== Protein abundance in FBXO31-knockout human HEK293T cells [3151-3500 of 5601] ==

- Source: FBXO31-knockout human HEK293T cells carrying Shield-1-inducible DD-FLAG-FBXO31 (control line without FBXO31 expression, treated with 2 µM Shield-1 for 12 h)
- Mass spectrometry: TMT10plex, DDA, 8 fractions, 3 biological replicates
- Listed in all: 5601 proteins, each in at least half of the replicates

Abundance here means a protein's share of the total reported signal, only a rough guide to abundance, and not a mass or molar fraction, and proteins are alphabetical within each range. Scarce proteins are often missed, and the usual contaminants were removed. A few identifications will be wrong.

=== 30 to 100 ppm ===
gene,accession,name
ABHD10,Q9NUJ1,"Palmitoyl-protein thioesterase ABHD10, mitochondrial"
ABHD14B,Q96IU4,Putative protein-lysine deacylase ABHD14B
ABRAXAS2,Q15018,BRISC complex subunit Abraxas 2
ACAD11,Q709F0,Acyl-CoA dehydrogenase family member 11
ACAP2,Q15057,"Arf-GAP with coiled-coil, ANK repeat and PH domain-containing protein 2"
ACSF3,Q4G176,"Malonate--CoA ligase ACSF3, mitochondrial"
ACSL4,O60488,Long-chain-fatty-acid--CoA ligase 4
ACTR5,Q9H9F9,Actin-related protein 5
ACTR6,Q9GZN1,Actin-related protein 6
AFF4,Q9UHB7,AF4/FMR2 family member 4
AIF1L,Q9BQI0,Allograft inflammatory factor 1-like
AIFM2,Q9BRQ8,Ferroptosis suppressor protein 1
ANAPC5,Q9UJX4,Anaphase-promoting complex subunit 5
APAF1,O14727,Apoptotic protease-activating factor 1
APOOL,Q6UXV4,MICOS complex subunit MIC27
ARIH2,O95376,E3 ubiquitin-protein ligase ARIH2
ARL1,P40616,ADP-ribosylation factor-like protein 1
ARL6IP1,Q15041,ADP-ribosylation factor-like protein 6-interacting protein 1
ARRB2,P32121,Beta-arrestin-2
ATOX1,O00244,Copper transport protein ATOX1
ATP11C,Q8NB49,Phospholipid-transporting ATPase IG
ATP1A3,P13637,Sodium/potassium-transporting ATPase subunit alpha-3
ATP5ME,P56385,"ATP synthase F(0) complex subunit e, mitochondrial"
ATP6V0A2,Q9Y487,V-type proton ATPase 116 kDa subunit a 2
ATP6V1F,Q16864,V-type proton ATPase subunit F
AURKA,O14965,Aurora kinase A
AVEN,Q9NQS1,Cell death regulator Aven
BANF1,O75531,Barrier-to-autointegration factor
BPNT2,Q9NX62,"Golgi-resident adenosine 3',5'-bisphosphate 3'-phosphatase"
BRD1,O95696,Bromodomain-containing protein 1
BRD7,Q9NPI1,Bromodomain-containing protein 7
BRPF1,P55201,Peregrin
BTN2A1,Q7KYR7,Butyrophilin subfamily 2 member A1
BUB1,O43683,Mitotic checkpoint serine/threonine-protein kinase BUB1
BUD31,P41223,Protein BUD31 homolog
C19orf47,Q8N9M1,Uncharacterized protein C19orf47
C5orf22,Q49AR2,UPF0489 protein C5orf22
C5orf24,Q7Z6I8,UPF0461 protein C5orf24
CAMKK1,Q8N5S9,Calcium/calmodulin-dependent protein kinase kinase 1
CAMSAP1,Q5T5Y3,Calmodulin-regulated spectrin-associated protein 1
CAP2,P40123,Adenylyl cyclase-associated protein 2
CAV1,Q03135,Caveolin-1
CBX8,Q9HC52,Chromobox protein homolog 8
CC2D1B,Q5T0F9,Coiled-coil and C2 domain-containing protein 1B
CCDC85C,A6NKD9,Coiled-coil domain-containing protein 85C
CCNK,O75909,Cyclin-K
CD2BP2,O95400,CD2 antigen cytoplasmic tail-binding protein 2
CDC6,Q99741,Cell division control protein 6 homolog
CDCA5,Q96FF9,Sororin
CDIPT,O14735,CDP-diacylglycerol--inositol 3-phosphatidyltransferase
CDK5,Q00535,Cyclin-dependent kinase 5
CDK9,P50750,Cyclin-dependent kinase 9
CETN3,O15182,Centrin-3
CFAP36,Q96G28,Cilia- and flagella-associated protein 36
CHP1,Q99653,Calcineurin B homologous protein 1
CHTF18,Q8WVB6,Chromosome transmission fidelity protein 18 homolog
CLK3,P49761,Dual specificity protein kinase CLK3
CLPP,Q16740,"ATP-dependent Clp protease proteolytic subunit, mitochondrial"
CNOT9,Q92600,CCR4-NOT transcription complex subunit 9
COG6,Q9Y2V7,Conserved oligomeric Golgi complex subunit 6
COG7,P83436,Conserved oligomeric Golgi complex subunit 7
COMMD2,Q86X83,COMM domain-containing protein 2
COX6B1,P14854,Cytochrome c oxidase subunit 6B1
CRLF3,Q8IUI8,Cytokine receptor-like factor 3
CSNK1E,P49674,Casein kinase I isoform epsilon
CTH,P32929,Cystathionine gamma-lyase
CTPS2,Q9NRF8,CTP synthase 2
CTSB,P07858,Cathepsin B
CUEDC2,Q9H467,CUE domain-containing protein 2
CXADR,P78310,Coxsackievirus and adenovirus receptor
CYB5A,P00167,Cytochrome b5
DAAM1,Q9Y4D1,Disheveled-associated activator of morphogenesis 1
DCAKD,Q8WVC6,Dephospho-CoA kinase domain-containing protein
DCP1A,Q9NPI6,mRNA-decapping enzyme 1A
DCTPP1,Q9H773,dCTP pyrophosphatase 1
DESI1,Q6ICB0,Desumoylating isopeptidase 1
DHCR24,Q15392,Delta(24)-sterol reductase
DHRS7,Q9Y394,Dehydrogenase/reductase SDR family member 7
DIAPH2,O60879,Protein diaphanous homolog 2
DNAAF10,Q96MX6,Dynein axonemal assembly factor 10
DPF2,Q92785,Zinc finger protein ubi-d4
DPH2,Q9BQC3,2-(3-amino-3-carboxypropyl)histidine synthase subunit 2
DROSHA,Q9NRR4,Ribonuclease 3
DUS1L,Q6P1R4,tRNA-dihydrouridine(16/17) synthase [NAD(P)(+)]-like
DYM,Q7RTS9,Dymeclin
DYNLL1,P63167,"Dynein light chain 1, cytoplasmic"
DYRK1A,Q13627,Dual specificity tyrosine-phosphorylation-regulated kinase 1A
ECD,O95905,Protein ecdysoneless homolog
ELOC,Q15369,Elongin-C
ENPP1,P22413,Ectonucleotide pyrophosphatase/phosphodiesterase family member 1
ERGIC1,Q969X5,Endoplasmic reticulum-Golgi intermediate compartment protein 1
ERGIC2,Q96RQ1,Endoplasmic reticulum-Golgi intermediate compartment protein 2
FAM136A,Q96C01,Protein FAM136A
FAM76A,Q8TAV0,Protein FAM76A
FBXO22,Q8NEZ5,F-box only protein 22
FECH,P22830,"Ferrochelatase, mitochondrial"
FHL3,Q13643,Four and a half LIM domains protein 3
FHOD1,Q9Y613,FH1/FH2 domain-containing protein 1
FIBP,O43427,Acidic fibroblast growth factor intracellular-binding protein
FIGNL1,Q6PIW4,Fidgetin-like protein 1
FIS1,Q9Y3D6,Mitochondrial fission 1 protein
FKBP9,O95302,Peptidyl-prolyl cis-trans isomerase FKBP9
FNBP4,Q8N3X1,Formin-binding protein 4
FNTA,P49354,Protein farnesyltransferase/geranylgeranyltransferase type-1 subunit alpha
FOXRED2,Q8IWF2,FAD-dependent oxidoreductase domain-containing protein 2
FRYL,O94915,Protein furry homolog-like
FTL,P02792,Ferritin light chain
GADD45GIP1,Q8TAE8,Large ribosomal subunit protein mL64
GATB,O75879,"Glutamyl-tRNA(Gln) amidotransferase subunit B, mitochondrial"
GCFC2,P16383,Intron Large complex component GCFC2
GCLM,P48507,Glutamate--cysteine ligase regulatory subunit
GEMIN8,Q9NWZ8,Gem-associated protein 8
GFM2,Q969S9,"Ribosome-releasing factor 2, mitochondrial"
GGCX,P38435,Vitamin K-dependent gamma-carboxylase
GGH,Q92820,Gamma-glutamyl hydrolase
GLRX5,Q86SX6,"Glutaredoxin-related protein 5, mitochondrial"
GM2A,P17900,Ganglioside GM2 activator
GNA13,Q14344,Guanine nucleotide-binding protein subunit alpha-13
GOLPH3L,Q9H4A5,Golgi phosphoprotein 3-like
GPAA1,O43292,GPI-anchor transamidase component GPAA1
GPATCH1,Q9BRR8,G patch domain-containing protein 1
GPATCH8,Q9UKJ3,G patch domain-containing protein 8
GSK3B,P49841,Glycogen synthase kinase-3 beta
GSPT2,Q8IYD1,Eukaryotic peptide chain release factor GTP-binding subunit ERF3B
GSTK1,Q9Y2Q3,Glutathione S-transferase kappa 1
GTF3C2,Q8WUA4,General transcription factor 3C polypeptide 2
GTPBP3,Q969Y2,"5-taurinomethyluridine-[tRNA] synthase subunit GTPB3, mitochondrial"
HACD2,Q6Y1H2,Very-long-chain (3R)-3-hydroxyacyl-CoA dehydratase 2
HARS2,P49590,"Histidine--tRNA ligase, mitochondrial"
HAUS8,Q9BT25,HAUS augmin-like complex subunit 8
HCCS,P53701,Holocytochrome c-type synthase
HIBADH,P31937,"3-hydroxyisobutyrate dehydrogenase, mitochondrial"
HIF1AN,Q9NWT6,Hypoxia-inducible factor 1-alpha inhibitor
HIP1,O00291,Huntingtin-interacting protein 1
HMCES,Q96FZ2,Abasic site processing protein HMCES
HMGCL,P35914,"Hydroxymethylglutaryl-CoA lyase, mitochondrial"
HMGCR,P04035,3-hydroxy-3-methylglutaryl-coenzyme A reductase
HMGN4,O00479,High mobility group nucleosome-binding domain-containing protein 4
HOXB9,P17482,Homeobox protein Hox-B9
HPF1,Q9NWY4,Histone PARylation factor 1
IDH3G,P51553,"Isocitrate dehydrogenase [NAD] subunit gamma, mitochondrial"
IFT27,Q9BW83,Intraflagellar transport protein 27 homolog
IKBKB,O14920,Inhibitor of nuclear factor kappa-B kinase subunit beta
INPP5B,P32019,"Type II inositol 1,4,5-trisphosphate 5-phosphatase"
INTS8,Q75QN2,Integrator complex subunit 8
IRAK1,P51617,Interleukin-1 receptor-associated kinase 1
ISG20L2,Q9H9L3,Interferon-stimulated 20 kDa exonuclease-like 2
KAT2A,Q92830,Histone acetyltransferase KAT2A
KAT6A,Q92794,Histone acetyltransferase KAT6A
KATNA1,O75449,Katanin p60 ATPase-containing subunit A1
KIDINS220,Q9ULH0,Kinase D-interacting substrate of 220 kDa
KLHL11,Q9NVR0,Kelch-like protein 11
KMT2A,Q03164,Histone-lysine N-methyltransferase 2A
KMT2D,O14686,Histone-lysine N-methyltransferase 2D
LATS1,O95835,Serine/threonine-protein kinase LATS1
LENG8,Q96PV6,Leukocyte receptor cluster member 8
LMF2,Q9BU23,Lipase maturation factor 2
LRRC8C,Q8TDW0,Volume-regulated anion channel subunit LRRC8C
LSM14B,Q9BX40,Protein LSM14 homolog B
LYPLA2,O95372,Acyl-protein thioesterase 2
MAEA,Q7L5Y9,E3 ubiquitin-protein transferase MAEA
MAK16,Q9BXY0,Protein MAK16 homolog
MAP2K7,O14733,Dual specificity mitogen-activated protein kinase kinase 7
MAP4K5,Q9Y4K4,Mitogen-activated protein kinase kinase kinase kinase 5
MCL1,Q07820,Induced myeloid leukemia cell differentiation protein Mcl-1
MCM3AP,O60318,Germinal-center associated nuclear protein
MEAF6,Q9HAF1,Chromatin modification-related protein MEAF6
MEN1,O00255,Menin
METAP1,P53582,Methionine aminopeptidase 1
METTL14,Q9HCE5,N(6)-adenosine-methyltransferase non-catalytic subunit METTL14
METTL5,Q9NRN9,rRNA N(6)-adenosine-methyltransferase METTL5
MIA2,Q96PC5,Melanoma inhibitory activity protein 2
MIEF1,Q9NQG6,Mitochondrial dynamics protein MIEF1
MIEN1,Q9BRT3,Migration and invasion enhancer 1
MINPP1,Q9UNW1,Multiple inositol polyphosphate phosphatase 1
MKRN2,Q9H000,E3 ubiquitin-protein ligase makorin-2
MLF2,Q15773,Myeloid leukemia factor 2
MMAB,Q96EY8,Corrinoid adenosyltransferase MMAB
MPP7,Q5T2T1,MAGUK p55 subfamily member 7
MRPL16,Q9NX20,Large ribosomal subunit protein uL16m
MRPL17,Q9NRX2,Large ribosomal subunit protein bL17m
MRPL20,Q9BYC9,Large ribosomal subunit protein bL20m
MRPL4,Q9BYD3,Large ribosomal subunit protein uL4m
MRPL40,Q9NQ50,Large ribosomal subunit protein mL40
MRPL41,Q8IXM3,Large ribosomal subunit protein mL41
MRPL57,Q9BQC6,Large ribosomal subunit protein mL63
MRPS18A,Q9NVS2,Large ribosomal subunit protein mL66
MRPS6,P82932,Small ribosomal subunit protein bS6m
MRRF,Q96E11,"Ribosome-recycling factor, mitochondrial"
MTARC1,Q5VT66,Mitochondrial amidoxime-reducing component 1
MTMR9,Q96QG7,Myotubularin-related protein 9
MYCBP,Q99417,c-Myc-binding protein
NACC1,Q96RE7,Nucleus accumbens-associated protein 1
NCAPH2,Q6IBW4,Condensin-2 complex subunit H2
NCK1,P16333,SH2/SH3 adapter protein NCK1
NDUFA6,P56556,NADH dehydrogenase [ubiquinone] 1 alpha subcomplex subunit 6
NDUFB11,Q9NX14,"NADH dehydrogenase [ubiquinone] 1 beta subcomplex subunit 11, mitochondrial"
NDUFB5,O43674,"NADH dehydrogenase [ubiquinone] 1 beta subcomplex subunit 5, mitochondrial"
NDUFB8,O95169,"NADH dehydrogenase [ubiquinone] 1 beta subcomplex subunit 8, mitochondrial"
NDUFV2,P19404,"NADH dehydrogenase [ubiquinone] flavoprotein 2, mitochondrial"
NELFCD,Q8IXH7,Negative elongation factor C/D
NHP2,Q9NX24,H/ACA ribonucleoprotein complex subunit 2
NKTR,P30414,NK-tumor recognition protein
NMT2,O60551,Glycylpeptide N-tetradecanoyltransferase 2
NOP10,Q9NPE3,H/ACA ribonucleoprotein complex subunit 3
NOP9,Q86U38,Nucleolar protein 9
NOVA2,Q9UNW9,RNA-binding protein Nova-2
NSMCE2,Q96MF7,E3 SUMO-protein ligase NSE2
NTMT1,Q9BV86,N-terminal Xaa-Pro-Lys N-methyltransferase 1
NUDCD2,Q8WVJ2,NudC domain-containing protein 2
NUFIP1,Q9UHK0,FMR1-interacting protein NUFIP1
NXN,Q6DKJ4,Nucleoredoxin
ORC6,Q9Y5N6,Origin recognition complex subunit 6
OS9,Q13438,Protein OS-9
OSTF1,Q92882,Osteoclast-stimulating factor 1
OTUD6B,Q8N6M0,Deubiquitinase OTUD6B
P4HA2,O15460,Prolyl 4-hydroxylase subunit alpha-2
PAAF1,Q9BRP4,Proteasomal ATPase-associated factor 1
PAFAH1B2,P68402,Platelet-activating factor acetylhydrolase IB subunit alpha2
PAFAH1B3,Q15102,Platelet-activating factor acetylhydrolase IB subunit alpha1
PAIP1,Q9H074,Polyadenylate-binding protein-interacting protein 1
PALD1,Q9ULE6,Paladin
PAM16,Q9Y3D7,Mitochondrial import inner membrane translocase subunit TIM16
PARD6B,Q9BYG5,Partitioning defective 6 homolog beta
PDPK1,O15530,3-phosphoinositide-dependent protein kinase 1
PDXP,Q96GD0,Chronophin
PDZD11,Q5EBL8,PDZ domain-containing protein 11
PFDN4,Q9NQP4,Prefoldin subunit 4
PFN2,P35080,Profilin-2
PHC2,Q8IXK0,Polyhomeotic-like protein 2
PIK3C2A,O00443,Phosphatidylinositol 4-phosphate 3-kinase C2 domain-containing subunit alpha
PIK3C3,Q8NEB9,Phosphatidylinositol 3-kinase catalytic subunit type 3
PIK3R4,Q99570,Phosphoinositide 3-kinase regulatory subunit 4
PIP5K1A,Q99755,Phosphatidylinositol 4-phosphate 5-kinase type-1 alpha
PLCB3,Q01970,"1-phosphatidylinositol 4,5-bisphosphate phosphodiesterase beta-3"
PNMA2,Q9UL42,Paraneoplastic antigen Ma2
POLR1D,P0DPB6,DNA-directed RNA polymerases I and III subunit RPAC2
POLR2F,P61218,"DNA-directed RNA polymerases I, II, and III subunit RPABC2"
POLR3F,Q9H1D9,DNA-directed RNA polymerase III subunit RPC6
PPOX,P50336,Protoporphyrinogen oxidase
PPP1CB,P62140,Serine/threonine-protein phosphatase PP1-beta catalytic subunit
PPP1R2,P41236,Protein phosphatase inhibitor 2
PREB,Q9HCU5,Guanine nucleotide-exchange factor SEC12
PSME4,Q14997,Proteasome activator complex subunit 4
PSMG3,Q9BT73,Proteasome assembly chaperone 3
PTPN14,Q15678,Tyrosine-protein phosphatase non-receptor type 14
QRSL1,Q9H0R6,"Glutamyl-tRNA(Gln) amidotransferase subunit A, mitochondrial"
QSOX2,Q6ZRP7,Sulfhydryl oxidase 2
RAB23,Q9ULC3,Ras-related protein Rab-23
RAB24,Q969Q5,Ras-related protein Rab-24
RAB34,Q9BZG1,Ras-related protein Rab-34
RAB8B,Q92930,Ras-related protein Rab-8B
RABGGTB,P53611,Geranylgeranyl transferase type-2 subunit beta
RANBP6,O60518,Ran-binding protein 6
RASAL2,Q9UJF2,Ras GTPase-activating protein nGAP
RBMX2,Q9Y388,"RNA-binding motif protein, X-linked 2"
RDH14,Q9HBH5,Retinol dehydrogenase 14
RELA,Q04206,Transcription factor p65
RFX1,P22670,MHC class II regulatory factor RFX1
RHOA,P61586,Transforming protein RhoA
RHOT2,Q8IXI1,Mitochondrial Rho GTPase 2
RPL37A,P61513,Large ribosomal subunit protein eL43
RPLP1,P05386,Large ribosomal subunit protein P1
RPP30,P78346,Ribonuclease P protein subunit p30
RPS6KA5,O75582,Ribosomal protein S6 kinase alpha-5
RSBN1,Q5VWQ0,Lysine-specific demethylase 9
RSRC1,Q96IZ7,Serine/Arginine-related protein 53
RTCA,O00442,RNA 3'-terminal phosphate cyclase
RTN3,O95197,Reticulon-3
RYBP,Q8N488,RING1 and YY1-binding protein
SAAL1,Q96ER3,Protein SAAL1
SAP30,O75446,Histone deacetylase complex subunit SAP30
SATB2,Q9UPW6,DNA-binding protein SATB2
SCAMP2,O15127,Secretory carrier-associated membrane protein 2
SEC24D,O94855,Protein transport protein Sec24D
SEPHS2,Q99611,"Selenide, water dikinase 2"
SETD2,Q9BYW2,Histone-lysine N-methyltransferase SETD2
SETD7,Q8WTS6,Histone-lysine N-methyltransferase SETD7
SGTB,Q96EQ0,Small glutamine-rich tetratricopeptide repeat-containing protein beta
SHOC2,Q9UQ13,Leucine-rich repeat protein SHOC-2
SKA1,Q96BD8,SKA complex subunit 1
SLC25A20,O43772,Mitochondrial carnitine/acylcarnitine carrier protein
SLC29A1,Q99808,Equilibrative nucleoside transporter 1
SLC2A1,P11166,"Solute carrier family 2, facilitated glucose transporter member 1"
SLC35A4,L0R6Q1,SLC35A4 upstream open reading frame protein
SLC4A2,P04920,Anion exchange protein 2
SMC6,Q96SB8,Structural maintenance of chromosomes protein 6
SMG5,Q9UPR3,Nonsense-mediated mRNA decay factor SMG5
SMN1,Q16637,Survival motor neuron protein
SMYD2,Q9NRG4,N-lysine methyltransferase SMYD2
SNAP29,O95721,Synaptosomal-associated protein 29
SNRPC,P09234,U1 small nuclear ribonucleoprotein C
SNRPD1,P62314,Small nuclear ribonucleoprotein Sm D1
SNX15,Q9NRS6,Sorting nexin-15
SORT1,Q99523,Sortilin
SPATS2,Q86XZ4,Spermatogenesis-associated serine-rich protein 2
SPC25,Q9HBM1,Kinetochore protein Spc25
SPRYD4,Q8WW59,SPRY domain-containing protein 4
SRPK2,P78362,SRSF protein kinase 2
SSR4,P51571,Translocon-associated protein subunit delta
STAU2,Q9NUL3,Double-stranded RNA-binding protein Staufen homolog 2
STK24,Q9Y6E0,Serine/threonine-protein kinase 24
STRIP1,Q5VSL9,Striatin-interacting protein 1
SYF2,O95926,Pre-mRNA-splicing factor SYF2
SYNGR2,O43760,Synaptogyrin-2
TACO1,Q9BSH4,Translational activator of cytochrome c oxidase 1
TAF2,Q6P1X5,Transcription initiation factor TFIID subunit 2
TAOK2,Q9UL54,Serine/threonine-protein kinase TAO2
TARBP2,Q15633,RISC-loading complex subunit TARBP2
TENT4B,Q8NDF8,Terminal nucleotidyltransferase 4B
TEX264,Q9Y6I9,Testis-expressed protein 264
THG1L,Q9NWX6,Probable tRNA(His) guanylyltransferase
THTPA,Q9BU02,Thiamine-triphosphatase
TMED5,Q9Y3A6,Transmembrane emp24 domain-containing protein 5
TMED7,Q9Y3B3,Transmembrane emp24 domain-containing protein 7
TMEM165,Q9HC07,Putative divalent cation/proton antiporter TMEM165
TMEM230,Q96A57,Transmembrane protein 230
TMEM263,Q8WUH6,Transmembrane protein 263
TMEM87A,Q8NBN3,Transmembrane protein 87A
TOR1A,O14656,Torsin-1A
TRAPPC12,Q8WVT3,Trafficking protein particle complex subunit 12
TRAPPC5,Q8IUR0,Trafficking protein particle complex subunit 5
TRIM4,Q9C037,E3 ubiquitin-protein ligase TRIM4
TRMT13,Q9NUP7,tRNA:m(4)X modification enzyme TRM13 homolog
TTI1,O43156,TELO2-interacting protein 1 homolog
TUT4,Q5TAX3,Terminal uridylyltransferase 4
TUT7,Q5VYS8,Terminal uridylyltransferase 7
TXNDC17,Q9BRA2,Thioredoxin domain-containing protein 17
UBE2D2,P62837,Ubiquitin-conjugating enzyme E2 D2
UBL4A,P11441,Ubiquitin-like protein 4A
UBQLN1,Q9UMX0,Ubiquilin-1
ULK3,Q6PHR2,Serine/threonine-protein kinase ULK3
URGCP,Q8TCY9,Up-regulator of cell proliferation
UTP3,Q9NQZ2,Something about silencing protein 10
VPS13A,Q96RL7,Intermembrane lipid transfer protein VPS13A
VPS26B,Q4G0F5,Vacuolar protein sorting-associated protein 26B
VPS50,Q96JG6,Syndetin
WARS2,Q9UGM6,"Tryptophan--tRNA ligase, mitochondrial"
WASL,O00401,Actin nucleation-promoting factor WASL
WDR41,Q9HAD4,WD repeat-containing protein 41
WDR55,Q9H6Y2,WD repeat-containing protein 55
WLS,Q5T9L3,Protein wntless homolog
YRDC,Q86U90,Threonylcarbamoyl-AMP synthase
ZBTB33,Q86T24,Transcriptional regulator Kaiso
ZC3HC1,Q86WB0,Zinc finger C3HC-type protein 1
ZCCHC17,Q9NP64,Zinc finger CCHC domain-containing protein 17
ZNF143,P52747,Zinc finger protein 143
ZNF280C,Q8ND82,Zinc finger protein 280C
ZNF512B,Q96KM6,Zinc finger protein 512B
ZNF706,Q9Y5V0,Zinc finger protein 706